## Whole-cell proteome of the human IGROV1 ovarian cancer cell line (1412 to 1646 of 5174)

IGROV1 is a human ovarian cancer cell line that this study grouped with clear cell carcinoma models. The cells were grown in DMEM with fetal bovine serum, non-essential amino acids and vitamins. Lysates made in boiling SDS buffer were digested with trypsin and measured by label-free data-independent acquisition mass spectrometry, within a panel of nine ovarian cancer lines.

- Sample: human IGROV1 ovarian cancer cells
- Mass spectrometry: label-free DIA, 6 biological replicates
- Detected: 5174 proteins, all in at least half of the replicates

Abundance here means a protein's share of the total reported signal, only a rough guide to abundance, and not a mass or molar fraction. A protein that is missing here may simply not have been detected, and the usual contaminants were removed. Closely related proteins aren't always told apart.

symbol,accession,name,amount (ppm),detected_in
GFM1,Q96RP9,"Elongation factor G, mitochondrial",100,6/6
ZNRD2,O60232,Protein ZNRD2,100,6/6
NOC2L,Q9Y3T9,Nucleolar complex protein 2 homolog,99,6/6
ZBTB10,Q96DT7,Zinc finger and BTB domain-containing protein 10,99,6/6
PMM2,O15305,Phosphomannomutase 2,99,6/6
CSTF1,Q05048,Cleavage stimulation factor subunit 1,99,6/6
THUMPD3,Q9BV44,tRNA (guanine(6)-N(2))-methyltransferase THUMP3,99,6/6
PHF6,Q8IWS0,PHD finger protein 6,99,6/6
SPTLC2,O15270,Serine palmitoyltransferase 2,99,6/6
GNAI2,P04899,Guanine nucleotide-binding protein G(i) subunit alpha-2,99,6/6
ARL6IP5,O75915,PRA1 family protein 3,99,6/6
ASNS,P08243,Asparagine synthetase [glutamine-hydrolyzing],99,6/6
CAPZA2,P47755,F-actin-capping protein subunit alpha-2,99,6/6
CWF19L1,Q69YN2,CWF19-like protein 1,99,6/6
CPSF2,Q9P2I0,Cleavage and polyadenylation specificity factor subunit 2,99,6/6
DBNL,Q9UJU6,Drebrin-like protein,99,6/6
BOP1,Q14137,Ribosome biogenesis protein BOP1,99,6/6
SEC23B,Q15437,Protein transport protein Sec23B,99,6/6
PPP6R3,Q5H9R7,Serine/threonine-protein phosphatase 6 regulatory subunit 3,99,6/6
BRAT1,Q6PJG6,Integrator complex assembly factor BRAT1,99,6/6
PBRM1,Q86U86,Protein polybromo-1,98,6/6
HEXIM1,O94992,Protein HEXIM1,98,6/6
PNPO,Q9NVS9,Pyridoxine-5'-phosphate oxidase,98,6/6
ACACA,Q13085,Acetyl-CoA carboxylase 1,98,6/6
ARPC3,O15145,Actin-related protein 2/3 complex subunit 3,98,6/6
CTPS2,Q9NRF8,CTP synthase 2,98,6/6
TRIM25,Q14258,E3 ubiquitin/ISG15 ligase TRIM25,98,6/6
SPAG9,O60271,C-Jun-amino-terminal kinase-interacting protein 4,98,6/6
TARDBP,Q13148,TAR DNA-binding protein 43,98,6/6
DKC1,O60832,H/ACA ribonucleoprotein complex subunit DKC1,98,6/6
DNAJC7,Q99615,DnaJ homolog subfamily C member 7,97,6/6
ZC3HAV1L,Q96H79,Zinc finger CCCH-type antiviral protein 1-like,97,6/6
EML4,Q9HC35,Echinoderm microtubule-associated protein-like 4,97,6/6
SF3A3,Q12874,Splicing factor 3A subunit 3,97,6/6
ACTL6A,O96019,Actin-like protein 6A,97,6/6
AP3D1,O14617,AP-3 complex subunit delta-1,97,6/6
ACTBL2,Q562R1,Beta-actin-like protein 2,97,5/6
SUPT5H,O00267,Transcription elongation factor SPT5,97,6/6
ERMP1,Q7Z2K6,Endoplasmic reticulum metallopeptidase 1,97,6/6
UBA6,A0AVT1,Ubiquitin-like modifier-activating enzyme 6,97,6/6
BPNT2,Q9NX62,"Golgi-resident adenosine 3',5'-bisphosphate 3'-phosphatase",97,6/6
FDFT1,P37268,Squalene synthase,97,6/6
ACAA2,P42765,"3-ketoacyl-CoA thiolase, mitochondrial",97,6/6
MRPL43,Q8N983,Large ribosomal subunit protein mL43,96,6/6
UBA2,Q9UBT2,SUMO-activating enzyme subunit 2,96,6/6
USO1,O60763,General vesicular transport factor p115,96,6/6
PDCD11,Q14690,Protein RRP5 homolog,96,6/6
OSBP,P22059,Oxysterol-binding protein 1,96,6/6
NUP160,Q12769,Nuclear pore complex protein Nup160,96,6/6
TCERG1,O14776,Transcription elongation regulator 1,96,6/6
RABIF,P47224,Guanine nucleotide exchange factor MSS4,96,6/6
ATP1B3,P54709,Sodium/potassium-transporting ATPase subunit beta-3,96,6/6
LNPEP,Q9UIQ6,Leucyl-cystinyl aminopeptidase,96,6/6
BDH2,Q9BUT1,Dehydrogenase/reductase SDR family member 6,96,6/6
VAPB,O95292,Vesicle-associated membrane protein-associated protein B/C,96,6/6
CD63,P08962,CD63 antigen,96,6/6
ATP6V1B1/ATP6V1B2,P15313,"V-type proton ATPase subunit B, kidney isoform",96,6/6
CLNS1A,P54105,Methylosome subunit pICln,96,6/6
GRPEL1,Q9HAV7,"GrpE protein homolog 1, mitochondrial",96,6/6
RBX1,P62877,E3 ubiquitin-protein ligase RBX1,95,6/6
PSMG1,O95456,Proteasome assembly chaperone 1,95,6/6
PBK,Q96KB5,Lymphokine-activated killer T-cell-originated protein kinase,95,6/6
MPI,P34949,Mannose-6-phosphate isomerase,95,6/6
NOB1,Q9ULX3,RNA-binding protein NOB1,95,6/6
TRIR,Q9BQ61,Telomerase RNA component interacting RNase,95,6/6
GSTK1,Q9Y2Q3,Glutathione S-transferase kappa 1,95,6/6
PSMB8,P28062,Proteasome subunit beta type-8,95,4/6
GALNT2,Q10471,Polypeptide N-acetylgalactosaminyltransferase 2,95,6/6
EI24,O14681,Etoposide-induced protein 2.4 homolog,95,6/6
CHD1L,Q86WJ1,Chromodomain-helicase-DNA-binding protein 1-like,94,6/6
RBM4,Q9BWF3,RNA-binding protein 4,94,6/6
CNOT10,Q9H9A5,CCR4-NOT transcription complex subunit 10,94,6/6
TLN2,Q9Y4G6,Talin-2,94,6/6
EMC1,Q8N766,ER membrane protein complex subunit 1,94,6/6
VBP1,P61758,Prefoldin subunit 3,94,6/6
TBL3,Q12788,Transducin beta-like protein 3,94,6/6
TM9SF2,Q99805,Transmembrane 9 superfamily member 2,94,6/6
PBDC1,Q9BVG4,Protein PBDC1,94,6/6
ARIH1,Q9Y4X5,E3 ubiquitin-protein ligase ARIH1,93,6/6
CTR9,Q6PD62,RNA polymerase-associated protein CTR9 homolog,93,6/6
NDUFA4,O00483,Cytochrome c oxidase subunit NDUFA4,93,6/6
GRHPR,Q9UBQ7,Glyoxylate reductase/hydroxypyruvate reductase,93,6/6
NDRG3,Q9UGV2,Protein NDRG3,93,6/6
BIN1,O00499,Myc box-dependent-interacting protein 1,93,6/6
PTPN11,Q06124,Tyrosine-protein phosphatase non-receptor type 11,93,6/6
STAT1,P42224,Signal transducer and activator of transcription 1-alpha/beta,93,6/6
RAVER1,Q8IY67,Ribonucleoprotein PTB-binding 1,93,6/6
RRP1B,Q14684,Ribosomal RNA processing protein 1 homolog B,93,6/6
PLCB3,Q01970,"1-phosphatidylinositol 4,5-bisphosphate phosphodiesterase beta-3",93,6/6
AK3,Q9UIJ7,"GTP:AMP phosphotransferase AK3, mitochondrial",93,6/6
TWF2,Q6IBS0,Twinfilin-2,93,6/6
PICALM,Q13492,Phosphatidylinositol-binding clathrin assembly protein,92,6/6
DDX47,Q9H0S4,Probable ATP-dependent RNA helicase DDX47,92,6/6
PRPF31,Q8WWY3,U4/U6 small nuclear ribonucleoprotein Prp31,92,6/6
PAPOLA,P51003,Poly(A) polymerase alpha,92,6/6
FLII,Q13045,Protein flightless-1 homolog,92,6/6
SERPINB6,P35237,Serpin B6,92,6/6
ZNF326,Q5BKZ1,DBIRD complex subunit ZNF326,92,6/6
NAE1,Q13564,NEDD8-activating enzyme E1 regulatory subunit,92,6/6
NPM3,O75607,Nucleoplasmin-3,92,6/6
NDUFB4,O95168,NADH dehydrogenase [ubiquinone] 1 beta subcomplex subunit 4,92,6/6
ARL8A/ARL8B,Q96BM9,ADP-ribosylation factor-like protein 8A,92,6/6
GIPC1,O14908,PDZ domain-containing protein GIPC1,92,6/6
ELOVL5,Q9NYP7,Very long chain fatty acid elongase 5,91,6/6
RAP2A/RAP2B/RAP2C,P10114,Ras-related protein Rap-2a,91,6/6
RHOA,P61586,Transforming protein RhoA,91,6/6
RTF1,Q92541,RNA polymerase-associated protein RTF1 homolog,91,6/6
ACIN1,Q9UKV3,Apoptotic chromatin condensation inducer in the nucleus,91,6/6
PUS7,Q96PZ0,Pseudouridylate synthase 7 homolog,91,6/6
KIF2A,O00139,Kinesin-like protein KIF2A,91,6/6
HADH,Q16836,"Hydroxyacyl-coenzyme A dehydrogenase, mitochondrial",91,6/6
ALDH1B1,P30837,"Aldehyde dehydrogenase X, mitochondrial",91,6/6
MAPK3,P27361,Mitogen-activated protein kinase 3,91,6/6
MYBBP1A,Q9BQG0,Myb-binding protein 1A,91,6/6
BZW2,Q9Y6E2,eIF5-mimic protein 1,91,6/6
AP3M1,Q9Y2T2,AP-3 complex subunit mu-1,90,6/6
SRP72,O76094,Signal recognition particle subunit SRP72,90,6/6
SULT1A1,P50225,Sulfotransferase 1A1,90,6/6
TUBGCP3,Q96CW5,Gamma-tubulin complex component 3,90,6/6
MRPL47,Q9HD33,Large ribosomal subunit protein uL29m,90,6/6
ADPRS,Q9NX46,ADP-ribosylhydrolase ARH3,90,6/6
CHCHD3,Q9NX63,MICOS complex subunit MIC19,90,6/6
CLTB,P09497,Clathrin light chain B,90,6/6
DERL1,Q9BUN8,Derlin-1,89,6/6
PTRHD1,Q6GMV3,Putative peptidyl-tRNA hydrolase PTRHD1,89,6/6
TYMS,P04818,Thymidylate synthase,89,6/6
BCLAF1,Q9NYF8,Bcl-2-associated transcription factor 1,89,6/6
NACC1,Q96RE7,Nucleus accumbens-associated protein 1,89,6/6
UBA3,Q8TBC4,NEDD8-activating enzyme E1 catalytic subunit,89,6/6
ALDH3A2,P51648,Aldehyde dehydrogenase family 3 member A2,89,6/6
RBM3,P98179,RNA-binding protein 3,89,6/6
CYC1,P08574,"Cytochrome c1, heme protein, mitochondrial",89,6/6
PTPRJ,Q12913,Receptor-type tyrosine-protein phosphatase eta,89,6/6
CRYM,Q14894,Ketimine reductase mu-crystallin,88,6/6
UPP1,Q16831,Uridine phosphorylase 1,88,3/6
NCALD,P61601,Neurocalcin-delta,88,6/6
CPSF3,Q9UKF6,Cleavage and polyadenylation specificity factor subunit 3,88,6/6
COPS4,Q9BT78,COP9 signalosome complex subunit 4,88,6/6
DIABLO,Q9NR28,Diablo IAP-binding mitochondrial protein,88,6/6
EIF2A,Q9BY44,Eukaryotic translation initiation factor 2A,88,6/6
GGCT,O75223,Gamma-glutamylcyclotransferase,88,6/6
TRIP10,Q15642,Cdc42-interacting protein 4,88,6/6
NES,P48681,Nestin,88,6/6
UTRN,P46939,Utrophin,88,6/6
CDK2,P24941,Cyclin-dependent kinase 2,88,6/6
MRPS17,Q9Y2R5,Small ribosomal subunit protein uS17m,88,6/6
WDR36,Q8NI36,WD repeat-containing protein 36,87,6/6
NUP98,P52948,Nuclear pore complex protein Nup98-Nup96,87,6/6
OGT,O15294,UDP-N-acetylglucosamine--peptide N-acetylglucosaminyltransferase 110 kDa subunit,87,6/6
PELP1,Q8IZL8,"Proline-, glutamic acid- and leucine-rich protein 1",87,6/6
FMC1,Q96HJ9,Protein FMC1 homolog,87,6/6
PNPT1,Q8TCS8,"Polyribonucleotide nucleotidyltransferase 1, mitochondrial",87,6/6
ARID2,Q68CP9,AT-rich interactive domain-containing protein 2,87,6/6
RBBP7,Q16576,Histone-binding protein RBBP7,87,6/6
PPP1CB,P62140,Serine/threonine-protein phosphatase PP1-beta catalytic subunit,87,6/6
RIC8A,Q9NPQ8,Chaperone Ric-8A,87,6/6
NQO2,P16083,Ribosyldihydronicotinamide dehydrogenase [quinone],87,6/6
SCIN,Q9Y6U3,Scinderin,87,6/6
AP2A1,O95782,AP-2 complex subunit alpha-1,87,6/6
PLOD3,O60568,Multifunctional procollagen lysine hydroxylase and glycosyltransferase LH3,87,6/6
BAX,Q07812,Apoptosis regulator BAX,87,6/6
CCDC47,Q96A33,PAT complex subunit CCDC47,87,6/6
LETM1,O95202,Mitochondrial proton/calcium exchanger protein,86,6/6
NENF,Q9UMX5,Neudesin,86,6/6
PON2,Q15165,Serum paraoxonase/arylesterase 2,86,6/6
CTSB,P07858,Cathepsin B,86,6/6
ERAL1,O75616,"GTPase Era, mitochondrial",86,6/6
TUBG1,P23258,Tubulin gamma-1 chain,86,6/6
MRPL24,Q96A35,Large ribosomal subunit protein uL24m,86,6/6
ABI1,Q8IZP0,Abl interactor 1,86,6/6
MRPS24,Q96EL2,Small ribosomal subunit protein uS3m,86,5/6
WASF2,Q9Y6W5,Actin-binding protein WASF2,86,6/6
DPYSL2,Q16555,Dihydropyrimidinase-related protein 2,86,6/6
LAMB2,P55268,Laminin subunit beta-2,86,6/6
UGP2,Q16851,UTP--glucose-1-phosphate uridylyltransferase,86,6/6
ACAD9,Q9H845,"Complex I assembly factor ACAD9, mitochondrial",86,6/6
NCBP2,P52298,Nuclear cap-binding protein subunit 2,85,6/6
HIBADH,P31937,"3-hydroxyisobutyrate dehydrogenase, mitochondrial",85,6/6
EFHD2,Q96C19,EF-hand domain-containing protein D2,85,6/6
U2SURP,O15042,U2 snRNP-associated SURP motif-containing protein,85,6/6
CELF1,Q92879,CUGBP Elav-like family member 1,85,6/6
SPRYD4,Q8WW59,SPRY domain-containing protein 4,85,6/6
LIMCH1,Q9UPQ0,LIM and calponin homology domains-containing protein 1,85,6/6
CFAP20,Q9Y6A4,Cilia- and flagella-associated protein 20,85,6/6
DNAJA2,O60884,DnaJ homolog subfamily A member 2,85,6/6
MTHFD1L,Q6UB35,"Monofunctional C1-tetrahydrofolate synthase, mitochondrial",85,6/6
PHPT1,Q9NRX4,14 kDa phosphohistidine phosphatase,85,6/6
DIDO1,Q9BTC0,Death-inducer obliterator 1,85,6/6
CSNK2A2,P19784,Casein kinase II subunit alpha',85,6/6
PSMD9,O00233,26S proteasome non-ATPase regulatory subunit 9,85,6/6
WASL,O00401,Actin nucleation-promoting factor WASL,85,6/6
KBTBD4,Q9NVX7,Kelch repeat and BTB domain-containing protein 4,85,6/6
WDR12,Q9GZL7,Ribosome biogenesis protein WDR12,85,6/6
NUP153,P49790,Nuclear pore complex protein Nup153,84,6/6
RCN3,Q96D15,Reticulocalbin-3,84,6/6
PDXP,Q96GD0,Chronophin,84,6/6
HK2,P52789,Hexokinase-2,84,6/6
POLDIP2,Q9Y2S7,Polymerase delta-interacting protein 2,84,6/6
MOB4,Q9Y3A3,MOB-like protein phocein,84,6/6
EMC3,Q9P0I2,ER membrane protein complex subunit 3,84,6/6
UBXN7,O94888,UBX domain-containing protein 7,84,6/6
RFC3,P40938,Replication factor C subunit 3,84,6/6
POLD2,P49005,DNA polymerase delta subunit 2,84,6/6
NECAP2,Q9NVZ3,Adaptin ear-binding coat-associated protein 2,84,6/6
PFDN6,O15212,Prefoldin subunit 6,84,6/6
GPS1,Q13098,COP9 signalosome complex subunit 1,84,6/6
RRP1,P56182,Ribosomal RNA processing protein 1 homolog A,84,6/6
RRM2,P31350,Ribonucleoside-diphosphate reductase subunit M2,84,6/6
UBE2Z,Q9H832,Ubiquitin-conjugating enzyme E2 Z,84,6/6
TCAF1,Q9Y4C2,TRPM8 channel-associated factor 1,84,6/6
ATP6V0A1,Q93050,V-type proton ATPase 116 kDa subunit a 1,83,6/6
BAIAP2,Q9UQB8,BAR/IMD domain-containing adapter protein 2,83,6/6
AHNAK2,Q8IVF2,Protein AHNAK2,83,6/6
SAE1,Q9UBE0,SUMO-activating enzyme subunit 1,83,6/6
CPPED1,Q9BRF8,Serine/threonine-protein phosphatase CPPED1,83,6/6
QTRT1,Q9BXR0,Queuine tRNA-ribosyltransferase catalytic subunit 1,83,6/6
SEPTIN11,Q9NVA2,Septin-11,83,6/6
UBR4,Q5T4S7,E3 ubiquitin-protein ligase UBR4,83,6/6
STRN4,Q9NRL3,Striatin-4,83,6/6
HIP1R,O75146,Huntingtin-interacting protein 1-related protein,83,6/6
UTP4,Q969X6,U3 small nucleolar RNA-associated protein 4 homolog,83,6/6
AIP,O00170,AH receptor-interacting protein,83,6/6
JPT1,Q9UK76,Jupiter microtubule associated homolog 1,83,6/6
GLDC,P23378,"Glycine dehydrogenase (decarboxylating), mitochondrial",83,6/6
NANS,Q9NR45,N-acetylneuraminate-9-phosphate synthase,83,6/6
ISY1,Q9ULR0,Pre-mRNA-splicing factor ISY1 homolog,83,6/6
SCCPDH,Q8NBX0,Saccharopine dehydrogenase-like oxidoreductase,83,6/6
GRB2,P62993,Growth factor receptor-bound protein 2,83,6/6
RBM25,P49756,RNA-binding protein 25,83,6/6
RBMS1,P29558,"RNA-binding motif, single-stranded-interacting protein 1",83,6/6
VTA1,Q9NP79,Vacuolar protein sorting-associated protein VTA1 homolog,83,6/6
GMPPB,Q9Y5P6,Mannose-1-phosphate guanylyltransferase catalytic subunit beta,83,6/6
NPLOC4,Q8TAT6,Nuclear protein localization protein 4 homolog,83,6/6
MIEN1,Q9BRT3,Migration and invasion enhancer 1,82,6/6
NSUN5,Q96P11,28S rRNA (cytosine-C(5))-methyltransferase,82,6/6